Title: Homo sapiens POLR2D, DNA-directed RNA polymerase II subunit RPB4 (entries 1 to 199 of 399)

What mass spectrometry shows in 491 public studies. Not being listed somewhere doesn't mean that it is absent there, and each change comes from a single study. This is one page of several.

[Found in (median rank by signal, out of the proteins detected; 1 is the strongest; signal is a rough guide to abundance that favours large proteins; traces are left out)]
- pancreatic cancer cells: #1000 of 6300 (1 study)
- mobilized peripheral blood CD34+ cells: #1500 of 8300 (1 study)
- leukemic stem/progenitor cells: #1500 of 7800 (1 study)
- A2780 cells: #1500 of 7300 (3 studies, 1200 to 2200)
- neural progenitor cells: #1700 of 7300 (3 studies, 1600 to 2600)
- VL-17A cells: #1700 of 6100 (1 study)
- CD8+ CAR-T cells: #1800 of 6400 (1 study)
- HK-2 cells: #1600 of 4600 (2 studies, 1400 to 1700)
- chronic lymphocytic leukemia cells: #1500 of 4000 (2 studies, 1200 to 1700)
- aortic endothelial cells: #2100 of 8600 (1 study)
- cardiac endothelial cells: #2100 of 8400 (1 study)
- Flp-In 293 cells: #2100 of 7700 (1 study)
- lung endothelial cells: #2200 of 8500 (1 study)
- HMC3 cells: #2200 of 8100 (2 studies, 1700 to 2600)
- lymphoma cell lines: #2300 of 9100 (1 study)
- kidney endothelial cells: #2200 of 8500 (1 study)
- vertebra: #1800 of 5700 (1 study)
- brain endothelial cells: #2300 of 8500 (1 study)
- stem cell-derived islets: #1700 of 4700 (1 study)
- embryonic stem cells: #2200 of 8100 (4 studies, 1500 to 5800)
- MelJuSo cells: #2100 of 6700 (1 study)
- HUVEC-CS cells: #2000 of 5900 (1 study)
- medulloblastoma tumor: #2400 of 8300 (1 study)
- head and neck squamous cell carcinoma tumor: #2500 of 9200 (1 study)
- NALM-6 cells: #2400 of 8100 (1 study)
- A549 cells (Homo sapiens with Human adenovirus C serotype 5): #2000 of 5600 (1 study)
- neutrophils: #1700 of 3800 (2 studies, 1200 to 2200)
- SK-N-BE(2)-C cells: #1900 of 4700 (1 study)
- induced pluripotent stem cells: #2400 of 7700 (12 studies, middle half 2200 to 3500)
- pheochromocytoma cells: #1700 of 3600 (1 study)
- HCT-15 cells: #2200 of 5900 (2 studies, 640 to 3700)
- thymus: #1600 of 3100 (1 study)
- HEK293 cells: #2400 of 6800 (33 studies, middle half 1900 to 3200)
- peripheral blood AML blasts: #2100 of 5500 (1 study)
- colon cancer cells: #2300 of 6100 (1 study)
- PANC-1 cells: #2600 of 8200 (2 studies, 2500 to 2700)
- medulloblastoma: #2600 of 7700 (2 studies, 2300 to 2800)
- blood outgrowth endothelial cells: #2700 of 8300 (1 study)
- QBI-293 cells: #2400 of 7000 (1 study)
- HGEK-16 gingival keratinocytes: #1600 of 3100 (1 study)
- liver endothelial cells: #2700 of 8400 (1 study)
- endothelial colony forming cells: #2700 of 8300 (1 study)
- neurons: #2200 of 5800 (1 study)
- BeWo b30 cells: #1900 of 4000 (1 study)
- HSC-6 cells: #1700 of 3200 (1 study)
- KM12 cells: #2500 of 6700 (1 study)
- EBC-1 cells: #2100 of 5000 (2 studies, 1500 to 2800)
- pelvis: #2200 of 5400 (1 study)
- 1321N1 cells: #3200 of 11000 (1 study)
- HFFF-TERT fibroblasts (Homo sapiens with human cytomegalovirus): #2300 of 5800 (1 study)
- skin: #2100 of 4800 (1 study)
- MD55A3 cells: #2700 of 7700 (1 study)
- dermal microvascular endothelial cells: #2500 of 6700 (2 studies, 1700 to 3300)
- skull: #2200 of 5100 (1 study)
- double-positive cells: #2300 of 5800 (1 study)
- HEL cells: #2300 of 5500 (1 study)
- SiHa cells (Homo sapiens with Human papillomavirus type 16): #2000 of 3900 (1 study)
- pancreatic cancer cell lines: #1900 of 3500 (1 study)
- LUHMES cells: #2200 of 4700 (2 studies, 1900 to 2400)
- fibroblasts: #2700 of 7500 (2 studies, 2100 to 3300)
- Ewing sarcoma xenograft tumors (Homo sapiens with Mus musculus): #2400 of 5600 (1 study)
- mammary xenograft tumor (Homo sapiens with Mus musculus): #2900 of 8100 (1 study)
- gastric cancer cell lines: #2800 of 7500 (1 study)
- HGEK-16 gingival keratinocytes (Homo sapiens with Aggregatibacter aphrophilus): #1800 of 3300 (1 study)
- hepatocyte-like cells: #1800 of 3300 (1 study)
- HEK293 Flp-In cells: #2900 of 8400 (1 study)
- acute myeloid leukemia cells: #2100 of 4300 (1 study)
- renal proximal tubular epithelial cells: #2800 of 7500 (1 study)
- OPM-2 cells: #2900 of 8100 (1 study)
- HL-60 cells: #2400 of 5600 (2 studies, 2200 to 2700)
- colorectal cancer organoids: #2600 of 6300 (2 studies, 1900 to 3200)
- HFFF-TERT fibroblasts (Homo sapiens with Human betaherpesvirus 5): #2900 of 7800 (1 study)
- THP-1 macrophages: #2400 of 5500 (4 studies, 1100 to 3400)
- CD4+ CAR-T cells: #2300 of 5100 (1 study)
- DLD-1 cells: #2600 of 6400 (4 studies, 2400 to 4900)
- neuroblastoma cells: #2000 of 3800 (1 study)
- KMS-34 cells: #2200 of 4700 (1 study)
- AMO-1 cells: #2400 of 5300 (1 study)
- HUVEC: #3100 of 8500 (3 studies, 1900 to 4200)
- colon organoids: #2900 of 7500 (1 study)
- luminal progenitor cells: #2500 of 5800 (1 study)
- NT2-D1 cells: #2300 of 4800 (1 study)
- iPS cells: #2100 of 3800 (4 studies, 1700 to 3400)
- KYSE-270 cells: #3000 of 8300 (1 study)
- vertebra bone marrow: #2500 of 5400 (1 study)
- iPSC-derived macrophages: #3200 of 9100 (1 study)
- blastocyst: #2500 of 5800 (1 study)
- SK-MEL-239 cells: #2300 of 4700 (1 study)
- HGEK-16 gingival keratinocytes (Homo sapiens with Aggregatibacter actinomycetemcomitans): #1900 of 3300 (1 study)
- SEM cells: #3000 of 8100 (1 study)
- PeTa cells: #2100 of 3700 (1 study)
- A375R cells: #2600 of 5600 (1 study)
- RC-K8 cells: #3000 of 7800 (1 study)
- LP-1 cells: #3100 of 8100 (1 study)
- Jurkat cells: #2600 of 5900 (12 studies, middle half 1700 to 2900)
- SW480 cells: #2900 of 7200 (4 studies, 1800 to 4800)
- HAP1 cells: #2800 of 6700 (8 studies, middle half 2300 to 3600)
- 293T cells: #2000 of 3200 (1 study)
- U2OS cells: #2800 of 6600 (11 studies, middle half 2200 to 3200)
- MCF7-TR cells: #1900 of 3100 (1 study)
- Ramos cells: #2600 of 5500 (4 studies, 1300 to 4600)
- stratum corneum: #2100 of 3500 (1 study)
- SK-MEL-2 cells: #2800 of 6600 (1 study)
- colon goblet cells: #2900 of 6800 (1 study)
- renal proximal tubular epithelial cells (Homo sapiens with BK polyomavirus): #3000 of 7500 (1 study)
- lung adenocarcinoma cells: #3000 of 7100 (2 studies, 2900 to 3000)
- hESC-derived organoids: #3000 of 7200 (1 study)
- LS180 cells: #3700 of 11000 (1 study)
- SH-SY5Y cells: #3200 of 8100 (8 studies, middle half 2600 to 3900)
- blood neutrophils: #2100 of 3400 (2 studies, 1600 to 2500)
- RPMI-8226 cells: #2800 of 6200 (2 studies, 2500 to 3200)
- HMy2.C1R cells: #3200 of 7700 (1 study)
- SNU-C5 cells (Homo sapiens with Escherichia coli): #3400 of 9100 (1 study)
- Merkel cell carcinoma xenograft tumor (Homo sapiens with Mus musculus): #3700 of 11000 (1 study)
- HEK293T cells: #2700 of 5800 (27 studies, middle half 2200 to 4200)
- T-REx-293 cells: #3400 of 8900 (1 study)
- kidney organoids: #2100 of 3500 (1 study)
- teratoma: #2100 of 3400 (1 study)
- THP-1 cells: #2800 of 6100 (6 studies, 2100 to 3600)
- BT-474 cells: #3300 of 8000 (2 studies, 2700 to 3800)
- SNU-C5 cells: #3300 of 8000 (1 study)
- A549 cells (Homo sapiens with Influenza A virus): #3400 of 8600 (3 studies, 3300 to 4300)
- bone marrow mesenchymal stem cells: #2300 of 4000 (1 study)
- HT-1080 cells: #3300 of 8200 (3 studies, 2800 to 5000)
- AML cells: #2700 of 5400 (2 studies, 2200 to 3200)
- Huh7 cells: #3200 of 7800 (6 studies, 2300 to 4500)
- HGEK-16 gingival keratinocytes (Homo sapiens with Aggregatibacter aphrophilus with Aggregatibacter actinomycetemcomitans): #2100 of 3300 (1 study)
- SCC-25 cells: #2100 of 3300 (1 study)
- cancer cell lines: #3100 of 6900 (2 studies, 2600 to 3600)
- SW1463 cells: #3500 of 8600 (1 study)
- neural stem cells: #3400 of 8400 (2 studies, 2000 to 4800)
- fibroblasts (Homo sapiens with human cytomegalovirus): #3000 of 6600 (1 study)
- N/TERT-1 keratinocytes: #3100 of 6900 (1 study)
- differentiated neural progenitor cells: #2900 of 5900 (1 study)
- ChiPS4 cells: #2300 of 3900 (1 study)
- Huh7 xenograft tumor (Homo sapiens with Mus musculus): #2500 of 4400 (1 study)
- HCT116 cells: #3000 of 6000 (23 studies, middle half 2700 to 3300)
- WaGa cells (Homo sapiens with Merkel cell polyomavirus): #2500 of 4200 (1 study)
- K562 cells: #3200 of 6900 (14 studies, middle half 2800 to 3900)
- SW620 cells: #3300 of 7200 (1 study)
- HK-2 cells (Homo sapiens with Severe acute respiratory syndrome coronavirus 2): #2600 of 4300 (1 study)
- SeAx cells: #2300 of 3500 (1 study)
- H9 embryonic stem cells: #2600 of 4600 (1 study)
- SUM159PT cells: #3100 of 6400 (2 studies, 3000 to 3200)
- MKL-1 cells (Homo sapiens with Merkel cell polyomavirus): #2400 of 3900 (1 study)
- iPSC-derived cardiomyocytes: #3100 of 6400 (4 studies, 2700 to 3500)
- MM.1S cells: #2900 of 5400 (5 studies, 1800 to 3800)
- JeKo-1 cells: #2900 of 5500 (1 study)
- NB1 cells: #3600 of 8300 (2 studies, 3000 to 4200)
- peripheral blood leukemia cells: #3000 of 5600 (3 studies, 2300 to 3000)
- OCI-Ly1 cells: #3500 of 7900 (1 study)
- MDA-MB-231 cells: #3200 of 6400 (11 studies, middle half 2500 to 3800)
- SW480 and SW620 cells: #2400 of 3700 (1 study)
- mesenchymal stem cells: #3100 of 6300 (1 study)
- iPSC-derived midbrain progenitor cells: #3200 of 6700 (1 study)
- keratinocytes: #2600 of 4200 (1 study)
- HepAD38 cells: #2700 of 4400 (1 study)
- OVCAR-8 cells: #3100 of 6000 (1 study)
- dermal fibroblasts: #3100 of 5900 (3 studies, 2600 to 4800)
- fibroblasts (Homo sapiens with Murine respirovirus): #3400 of 7300 (1 study)
- iPSC-derived astrocytes: #2900 of 5200 (1 study)
- cancer-associated fibroblasts: #3200 of 6400 (1 study)
- Caco-2 cells (Homo sapiens with Severe acute respiratory syndrome coronavirus 2): #2800 of 4700 (2 studies, 2500 to 3000)
- COR-L24 cells: #3700 of 8500 (1 study)
- RCC4 cells: #3200 of 6300 (1 study)
- BJ-5ta cells: #3200 of 6400 (1 study)
- naive T cells: #3000 of 5400 (1 study)
- A549-ACE2 cells: #3100 of 5700 (3 studies, 3100 to 4000)
- induced neurons: #3600 of 7600 (3 studies, 2900 to 5900)
- monocytes: #2600 of 3900 (1 study)
- MOLT-4 cells: #3100 of 5600 (2 studies, 2800 to 3300)
- skin organoid epidermis: #3500 of 7100 (1 study)
- HepG2 cells: #3500 of 7300 (12 studies, middle half 2900 to 4200)
- Caco-2 cells: #3100 of 5700 (2 studies, 2600 to 3600)
- 1BR3-hTERT cells: #3600 of 7400 (1 study)
- DKFZ-BT40 cells: #3100 of 5600 (1 study)
- lentoid bodies: #3900 of 8700 (1 study)
- cerebral organoids: #3500 of 7200 (4 studies, 2100 to 4700)
- MEG-01 cells: #3600 of 7300 (2 studies, 3200 to 3900)
- U-87 MG cells: #3700 of 7900 (2 studies, 3100 to 4300)
- MCF10A cells: #3600 of 7400 (3 studies, 2600 to 5900)
- SK-N-SH cells (Homo sapiens with Severe acute respiratory syndrome coronavirus 2): #2900 of 4600 (1 study)
- Ewing sarcoma cells: #3600 of 7300 (1 study)
- MV4-11 cells: #3000 of 5200 (4 studies, 1200 to 3900)
- DAOY cells: #3600 of 7000 (1 study)
- HEK293T cells (Homo sapiens with Severe acute respiratory syndrome coronavirus 2): #3100 of 5200 (1 study)
- A1847 cells: #2800 of 4400 (1 study)
- T cells: #2800 of 4200 (2 studies, 2000 to 3600)
- HCCLM3 cells: #3300 of 5800 (1 study)
- OCI-AML5 cells: #3300 of 5900 (1 study)
- lung: #3900 of 8300 (2 studies, 3900 to 4000)
- MDA-MB-468 cells: #4500 of 11000 (1 study)
- A549-ACE2 cells (Homo sapiens with Severe acute respiratory syndrome-related coronavirus): #3200 of 5700 (1 study)
- OCI-AML2 cells: #3100 of 5200 (2 studies, 2500 to 3700)
- U1 cells (Homo sapiens with Human immunodeficiency virus 1): #3500 of 6400 (1 study)
- iPSC-derived cardiomyocyte differentiation culture: #2900 of 4400 (1 study)
- EOL-1 cells: #3300 of 5900 (1 study)
- MOLM-13 cells: #3800 of 7600 (2 studies, 3600 to 4000)
- CD34+ hematopoietic stem/progenitor cells: #3600 of 7000 (1 study)